== GTPase NRas (nras) in Danio rerio ==

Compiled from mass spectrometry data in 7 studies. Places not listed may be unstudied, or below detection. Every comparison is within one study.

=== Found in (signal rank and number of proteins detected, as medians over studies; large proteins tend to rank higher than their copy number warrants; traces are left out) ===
• brain  #140 of 800 (1 study)
• retina  #440 of 1300 (1 study)
• embryo  #1800 of 7700 (1 study)
• larval trunk  #1900 of 5700 (1 study)
• liver  #2700 of 5200 (1 study)

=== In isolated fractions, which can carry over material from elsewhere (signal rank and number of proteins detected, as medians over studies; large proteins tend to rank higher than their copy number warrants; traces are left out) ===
• lens, nucleus  #380 of 1500 (1 study)

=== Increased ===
• day 14 (stationary phase) vs day 8 (exponential phase) [zebrafish PAC2 embryonic cell line cultured cells]: 1.7x (n=4)
• day 28 (late stationary phase) vs day 4 (early exponential phase) [zebrafish PAC2 embryonic cell line cultured cells]: 3x (n=3)

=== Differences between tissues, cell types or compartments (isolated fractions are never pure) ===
• lens nucleus vs lens cortex [lens of adult wild-type AB zebrafish]: 2x higher (n=3)